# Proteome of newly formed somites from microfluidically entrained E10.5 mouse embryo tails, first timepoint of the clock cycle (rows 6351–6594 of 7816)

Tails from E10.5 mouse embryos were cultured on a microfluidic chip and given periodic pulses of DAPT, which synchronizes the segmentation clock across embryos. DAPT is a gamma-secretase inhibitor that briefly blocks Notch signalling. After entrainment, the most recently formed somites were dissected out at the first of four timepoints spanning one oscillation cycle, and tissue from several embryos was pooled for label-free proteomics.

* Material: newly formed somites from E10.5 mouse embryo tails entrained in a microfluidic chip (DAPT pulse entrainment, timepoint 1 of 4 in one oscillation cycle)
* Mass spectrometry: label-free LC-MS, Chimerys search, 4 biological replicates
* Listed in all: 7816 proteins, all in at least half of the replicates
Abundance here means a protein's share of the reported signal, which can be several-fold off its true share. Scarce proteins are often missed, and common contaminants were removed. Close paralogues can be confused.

* Bloc1s3 Biogenesis of lysosome-related organelles complex 1 subunit 3 — 2.2 ppm
* Zfp217 Zinc finger protein 217 — 2.2 ppm
* Gli3 GLI-Kruppel family member GLI3 — 2.2 ppm
* Tm7sf3 Transmembrane 7 superfamily member 3 — 2.2 ppm
* Arhgef11 Rho guanine nucleotide exchange factor (GEF) 11 — 2.2 ppm
* Mindy4 Probable ubiquitin carboxyl-terminal hydrolase MINDY-4 — 2.2 ppm
* Gpx2 Glutathione peroxidase — 2.2 ppm
* Rangrf Ran guanine nucleotide release factor — 2.2 ppm
* Amz2 Archaemetzincin-2 — 2.2 ppm
* Slc25a15 Putative uncharacterized protein — 2.2 ppm
* Epha7 Ephrin type-A receptor 7 — 2.2 ppm
* Add2 Beta-adducin — 2.2 ppm
* Pja1 E3 ubiquitin-protein ligase Praja-1 — 2.2 ppm
* Fem1c Fem-1 homolog c (C.elegans) — 2.2 ppm
* Idua Putative uncharacterized protein — 2.2 ppm
* Smpdl3a Cyclic GMP-AMP phosphodiesterase SMPDL3A — 2.2 ppm
* Niban1 Protein Niban 1 — 2.2 ppm
* Wdr19 WD repeat-containing protein 19 — 2.2 ppm
* Znf354c Zinc finger protein 354C — 2.2 ppm
* Gmnn Geminin — 2.2 ppm
* Pfkfb1 6-phosphofructo-2-kinase/fructose-2,6-bisphosphatase 1 — 2.1 ppm
* Ext1 Exostoses (Multiple) 1, isoform CRA_a — 2.1 ppm
* Micu1 Calcium uptake protein 1, mitochondrial — 2.1 ppm
* Phf20l1 PHD finger protein 20-like protein 1 — 2.1 ppm
* Ndufaf6 NADH dehydrogenase (ubiquinone) complex I, assembly factor 6 — 2.1 ppm
* Tesk2 Putative uncharacterized protein — 2.1 ppm
* Etnk1 Putative uncharacterized protein — 2.1 ppm
* B4galt3 Beta-1,4-galactosyltransferase 3 — 2.1 ppm
* Knstrn Small kinetochore-associated protein — 2.1 ppm
* Prag1 Inactive tyrosine-protein kinase PRAG1 — 2.1 ppm
* Mvb12a Multivesicular body subunit 12A — 2.1 ppm
* Mthfd2l Bifunctional methylenetetrahydrofolate dehydrogenase/cyclohydrolase 2, mitochondrial — 2.1 ppm
* Trub2 Pseudouridylate synthase TRUB2, mitochondrial — 2.1 ppm
* Gpr107 Expressed sequence AI790205 — 2.1 ppm
* Pkd2 Polycystin-2 — 2.1 ppm
* Ece2 Endothelin-converting enzyme 2 — 2.1 ppm
* Gpx3 Glutathione peroxidase 3 — 2.1 ppm
* Zfp934 Zinc finger protein 934 — 2.1 ppm
* Manea Glycoprotein endo-alpha-1,2-mannosidase — 2.1 ppm
* Rfxap Regulatory factor X-associated protein — 2.1 ppm
* Zbtb10 Zinc finger and BTB domain-containing 10 — 2.1 ppm
* Slc35e1 Solute carrier family 35 member E1 — 2.1 ppm
* Brip1os 4632419I22Rik protein — 2.1 ppm
* Suox Sulfite oxidase, mitochondrial — 2.1 ppm
* Smad1 Mothers against decapentaplegic homolog 1 — 2.1 ppm
* Klhdc3 Kelch domain containing 3, isoform CRA_a — 2.1 ppm
* Lpcat3 Lysophospholipid acyltransferase 5 — 2.1 ppm
* Cpe Carboxypeptidase E — 2.1 ppm
* Mzt1 Mitotic-spindle organizing protein 1 — 2.1 ppm
* Ino80b INO80 complex subunit B — 2.1 ppm
* Cenpq Centromere protein Q — 2.1 ppm
* Crcp DNA-directed RNA polymerase III subunit RPC9 — 2.1 ppm
* Fam110a Protein FAM110A — 2.1 ppm
* Cplane1 Ciliogenesis and planar polarity effector 1 — 2.1 ppm
* Dennd1a DENN domain-containing protein 1A — 2.1 ppm
* Pex7 Peroxisomal targeting signal 2 receptor — 2.1 ppm
* Selenos Selenoprotein S — 2.1 ppm
* Ppm1m Protein phosphatase 2C eta-2 — 2.1 ppm
* Cplx2 Complexin-2 — 2.1 ppm
* Rps6ka2 Ribosomal protein S6 kinase — 2.1 ppm
* Klf13 Krueppel-like factor 13 — 2.1 ppm
* Actn3 Alpha-actinin-3 — 2 ppm
* Ilvbl 2-hydroxyacyl-CoA lyase 2 — 2 ppm
* Smtn Smoothelin — 2 ppm
* Midn Midnolin — 2 ppm
* Ankmy2 Ankyrin repeat and MYND domain-containing protein 2 — 2 ppm
* Nhsl2 NHS-like protein 2 — 2 ppm
* Cry1 Cryptochrome-1 — 2 ppm
* Pip5k1a Phosphatidylinositol 4-phosphate 5-kinase type-1 alpha — 2 ppm
* Snx21 Sorting nexin-21 — 2 ppm
* Arhgef10 Putative uncharacterized protein — 2 ppm
* Polr3g DNA-directed RNA polymerase III subunit RPC7 — 2 ppm
* Bcl7b B-cell CLL/lymphoma 7 protein family member B — 2 ppm
* Itpr3 Inositol 1,4,5-trisphosphate-gated calcium channel ITPR3 — 2 ppm
* Med11 Mediator of RNA polymerase II transcription subunit 11 — 2 ppm
* Tmem126b Complex I assembly factor TMEM126B, mitochondrial — 2 ppm
* Ggh Gamma-glutamyl hydrolase — 2 ppm
* Hdac7 Histone deacetylase 7 — 2 ppm
* Lyz2 Lysozyme — 2 ppm
* Mocs1 Molybdenum cofactor biosynthesis protein 1 — 2 ppm
* Ccdc88c Protein Daple — 2 ppm
* Haus2 HAUS augmin-like complex subunit 2 — 2 ppm
* Fuca1 Putative uncharacterized protein — 2 ppm
* Crispld1 Cysteine-rich secretory protein LCCL domain-containing 1 — 2 ppm
* Scai Protein SCAI — 2 ppm
* Sumf1 Formylglycine-generating enzyme — 2 ppm
* Mark1 Non-specific serine/threonine protein kinase — 2 ppm
* Ankrd40 Ankyrin repeat domain-containing protein 40 — 2 ppm
* Ccnd3 MCG15576, isoform CRA_a — 2 ppm
* Cenpo Centromere protein O — 2 ppm
* Znf131 Zinc finger protein 131 — 2 ppm
* Hdhd5 Haloacid dehalogenase-like hydrolase domain-containing 5 — 2 ppm
* Lipe Hormone-sensitive lipase — 2 ppm
* Fgd6 FYVE, RhoGEF and PH domain-containing protein 6 — 2 ppm
* Pde4dip Myomegalin — 2 ppm
* Bmp2k BMP-2-inducible protein kinase — 2 ppm
* Gm45837 Phosphodiesterase — 1.9 ppm
* Fhip1b FTS and Hook-interacting protein — 1.9 ppm
* Rnf130 E3 ubiquitin-protein ligase RNF130 — 1.9 ppm
* Plekhg2 Pleckstrin homology domain-containing family G member 2 — 1.9 ppm
* Kiaa1549 UPF0606 protein KIAA1549 — 1.9 ppm
* Epha1 Ephrin type-A receptor 1 — 1.9 ppm
* Trp53 Cellular tumor antigen p53 — 1.9 ppm
* Tanc2 Protein TANC2 — 1.9 ppm
* Sav1 Protein salvador homolog 1 — 1.9 ppm
* Chl1 Neural cell adhesion molecule L1-like protein — 1.9 ppm
* Q8K207 Uncharacterized protein C1orf21 homolog — 1.9 ppm
* Comtd1 Catechol O-methyltransferase domain-containing protein 1 — 1.9 ppm
* Nr2c1 Nuclear receptor subfamily 2 group C member 1 — 1.9 ppm
* Zfp346 Zinc finger protein 346 — 1.9 ppm
* Ssh1 Protein phosphatase Slingshot homolog 1 — 1.9 ppm
* Gkap1 G kinase-anchoring protein 1 — 1.9 ppm
* Mnd1 Meiotic nuclear division protein 1 homolog — 1.9 ppm
* Usp46 Ubiquitin carboxyl-terminal hydrolase 46 — 1.9 ppm
* Tom1l1 TOM1-like protein 1 — 1.9 ppm
* Gorasp1 Putative uncharacterized protein — 1.9 ppm
* Bche Cholinesterase — 1.9 ppm
* Cpap Centrosomal P4.1-associated protein — 1.9 ppm
* Gfod2 Glucose-fructose oxidoreductase domain-containing protein 2 — 1.9 ppm
* Ino80c INO80 complex subunit C — 1.9 ppm
* Zc3h7a Zinc finger CCCH type-containing 7 A — 1.9 ppm
* Rac3 Ras-related C3 botulinum toxin substrate 3 — 1.9 ppm
* Sirt5 NAD-dependent protein deacylase sirtuin-5, mitochondrial — 1.9 ppm
* Jmjd7 Bifunctional peptidase and (3S)-lysyl hydroxylase Jmjd7 — 1.9 ppm
* Saysd1 SAYSvFN domain-containing protein 1 — 1.9 ppm
* Sh3bgrl2 SH3 domain-binding glutamic acid-rich-like protein — 1.9 ppm
* Dcun1d4 DCN1-like protein — 1.9 ppm
* Dok1 Docking protein 1 — 1.9 ppm
* Ifitm1 Interferon-induced transmembrane protein 1 — 1.9 ppm
* Tsku Leucine rich repeat containing 54, isoform CRA_a — 1.9 ppm
* Ttll4 Tubulin monoglutamylase TTLL4 — 1.9 ppm
* Cdr2l Cdr2l protein — 1.9 ppm
* Chst7 Carbohydrate sulfotransferase 7 — 1.9 ppm
* Vrk2 Serine/threonine-protein kinase VRK2 — 1.9 ppm
* Nr2c2 Nuclear receptor subfamily 2 group C member 2 — 1.9 ppm
* Gnb4 Guanine nucleotide-binding protein subunit beta-4 — 1.9 ppm
* Tmem129 E3 ubiquitin-protein ligase TM129 — 1.9 ppm
* Gsdme Deafness, autosomal dominant 5 (Human) — 1.9 ppm
* Kif21a Kinesin-like protein KIF21A — 1.9 ppm
* Zbtb3 Zinc finger and BTB domain-containing protein 3 — 1.9 ppm
* Tbc1d22a TBC1 domain family member 22A — 1.9 ppm
* Gstcd Glutathione S-transferase C-terminal domain-containing protein — 1.8 ppm
* Optn Optineurin — 1.8 ppm
* Ap1ar AP1AR — 1.8 ppm
* Vav3 Guanine nucleotide exchange factor VAV3 — 1.8 ppm
* Ahsp Alpha-hemoglobin stabilizing protein — 1.8 ppm
* Zfp319 Zinc finger protein 319 — 1.8 ppm
* Rab3a Ras-related protein Rab-3A — 1.8 ppm
* Alg9 Alpha-1,2-mannosyltransferase ALG9 — 1.8 ppm
* Lama4 Laminin subunit alpha-4 — 1.8 ppm
* Trim3 Tripartite motif protein 3, isoform CRA_a — 1.8 ppm
* Med21 Mediator of RNA polymerase II transcription subunit 21 — 1.8 ppm
* Arap1 Arf-GAP with Rho-GAP domain, ANK repeat and PH domain-containing protein 1 — 1.8 ppm
* Msantd3 Myb/SANT-like DNA-binding domain-containing protein 3 — 1.8 ppm
* Ddx59 Probable ATP-dependent RNA helicase DDX59 — 1.8 ppm
* Nr3c1 Glucocorticoid receptor — 1.8 ppm
* Dnlz DNL-type zinc finger protein — 1.8 ppm
* Glrx2 Glrx2 protein — 1.8 ppm
* Cutc Copper homeostasis protein cutC homolog — 1.8 ppm
* Gpat3 Glycerol-3-phosphate acyltransferase 3 — 1.8 ppm
* Upp1 Uridine phosphorylase 1 — 1.8 ppm
* Fam135a Protein FAM135A — 1.8 ppm
* Tyw5 tRNA wybutosine-synthesizing protein 5 — 1.8 ppm
* Cep162 Uncharacterized protein — 1.8 ppm
* Itfg2 KICSTOR complex protein ITFG2 — 1.8 ppm
* Znf800 Zinc finger protein 800 — 1.8 ppm
* Rnf168 E3 ubiquitin-protein ligase RNF168 — 1.8 ppm
* Tpmt Thiopurine S-methyltransferase — 1.8 ppm
* Dcxr L-xylulose reductase — 1.8 ppm
* Cenps Apoptosis-inducing, TAF9-like domain 1 — 1.8 ppm
* Ranbp6 Ran-binding protein 6 — 1.8 ppm
* Traf7 E3 ubiquitin-protein ligase TRAF7 — 1.8 ppm
* Spns1 Protein spinster homolog 1 — 1.8 ppm
* Crtc1 CREB-regulated transcription coactivator 1 — 1.8 ppm
* Pax2 Paired box gene 2 — 1.8 ppm
* Sipa1l1 Signal-induced proliferation-associated 1-like protein 1 — 1.8 ppm
* Mns1 Meiosis-specific nuclear structural protein 1 — 1.8 ppm
* Pdgfc Platelet-derived growth factor C — 1.8 ppm
* Fez2 Fasciculation and elongation protein zeta-2 — 1.8 ppm
* Vash1 Tubulinyl-Tyr carboxypeptidase 1 — 1.8 ppm
* Arl5a ADP-ribosylation factor-like protein 5A — 1.8 ppm
* H1f6 Histone H1t — 1.8 ppm
* Hoxd11 Homeo box D11 — 1.8 ppm
* Npl N-acetylneuraminate lyase — 1.8 ppm
* Cxcl12 Stromal cell-derived factor 1 — 1.8 ppm
* Jag1 Protein jagged-1 — 1.8 ppm
* Lrrcc1 Leucine rich repeat and coiled-coil domain containing 1, isoform CRA_a — 1.8 ppm
* Emilin2 Putative uncharacterized protein — 1.8 ppm
* Sorcs2 MKIAA1329 protein — 1.8 ppm
* 2610044O15Rik8 RIKEN cDNA 2610044O15 gene — 1.8 ppm
* Prnp Major prion protein — 1.8 ppm
* Dnajc16 DnaJ homolog subfamily C member 16 — 1.8 ppm
* Aldoc Fructose-bisphosphate aldolase C — 1.8 ppm
* B2m Beta-2-microglobulin — 1.8 ppm
* Fam114a1 Protein Noxp20 — 1.8 ppm
* Mterf2 Transcription termination factor 2, mitochondrial — 1.8 ppm
* Trim29 Tripartite motif-containing protein 29 — 1.8 ppm
* Golga1 Golgin subfamily A member 1 — 1.8 ppm
* Rlim E3 ubiquitin-protein ligase RLIM — 1.7 ppm
* Lzts1 Leucine zipper, putative tumor suppressor 1 — 1.7 ppm
* Abhd6 Monoacylglycerol lipase ABHD6 — 1.7 ppm
* Kif1a Kinesin-like protein KIF1A — 1.7 ppm
* Senp2 Sentrin-specific protease 2 — 1.7 ppm
* Septin4 Septin-4 — 1.7 ppm
* Lrrc49 Leucine-rich repeat-containing protein 49 — 1.7 ppm
* Arhgap42 Rho GTPase-activating protein 42 — 1.7 ppm
* Dgcr6 Protein DGCR6 — 1.7 ppm
* Rab3b RAB3B, member RAS oncogene family, isoform CRA_a — 1.7 ppm
* Gpatch2 G patch domain-containing protein 2 — 1.7 ppm
* Cep120 Centrosomal protein of 120 kDa — 1.7 ppm
* Cox4i2 Cytochrome c oxidase subunit 4 isoform 2, mitochondrial — 1.7 ppm
* Usb1 U6 snRNA phosphodiesterase — 1.7 ppm
* Shq1 Protein SHQ1 homolog — 1.7 ppm
* Rassf8 Ras association domain-containing protein 8 — 1.7 ppm
* Lrrc14 Leucine-rich repeat-containing protein 14 — 1.7 ppm
* Capn7 Calpain-7 — 1.7 ppm
* Prex2 Phosphatidylinositol 3,4,5-trisphosphate-dependent Rac exchanger 2 protein — 1.7 ppm
* Cdc42ep5 Cdc42 effector protein 5 — 1.7 ppm
* Dpp7 Dipeptidyl peptidase 2 — 1.7 ppm
* Nfkbib NF-kappa-B inhibitor beta — 1.7 ppm
* Ddx19b DEAD (Asp-Glu-Ala-Asp) box polypeptide 19b — 1.7 ppm
* Ebag9 Receptor-binding cancer antigen expressed on SiSo cells — 1.7 ppm
* Slc31a1 Putative uncharacterized protein — 1.7 ppm
* Pagr1a PAXIP1-associated glutamate-rich protein 1A — 1.7 ppm
* Nagk N-acetyl-D-glucosamine kinase — 1.7 ppm
* Msl3 MSL complex subunit 3 — 1.7 ppm
* Dus2 Dihydrouridine synthase 2-like (SMM1, S. cerevisiae) — 1.7 ppm
* Pik3r2 Phosphatidylinositol 3-kinase regulatory subunit beta — 1.7 ppm
* Cant1 Soluble calcium-activated nucleotidase 1 — 1.7 ppm
* Wdr53 WD repeat-containing protein 53 — 1.7 ppm
* P3h2 Prolyl 3-hydroxylase 2 — 1.7 ppm
* Arhgef18 Rho guanine nucleotide exchange factor 18 — 1.7 ppm
* Urm1 Ubiquitin-related modifier 1 — 1.7 ppm
* N4bp2l2 NEDD4-binding protein 2-like 2 — 1.7 ppm
* Mfn2 Putative uncharacterized protein — 1.7 ppm
* Gramd4 Gramd4 protein — 1.7 ppm
* Ccdc71l Coiled-coil domain-containing 71-like — 1.7 ppm
* Pik3cb Phosphatidylinositol 4,5-bisphosphate 3-kinase catalytic subunit beta isoform — 1.7 ppm
* Jmjd4 2-oxoglutarate and iron-dependent oxygenase JMJD4 — 1.7 ppm
* Q9CR55 UPF0547 protein C16orf87 homolog — 1.7 ppm
* Lmbrd1 Lysosomal cobalamin transport escort protein LMBD1 — 1.7 ppm
* Meis2 Homeobox protein Meis2 — 1.7 ppm
* Sec22a SEC22 vesicle trafficking protein homologe A (S. cerevisiae) — 1.7 ppm
* Id1 Idb1 protein — 1.7 ppm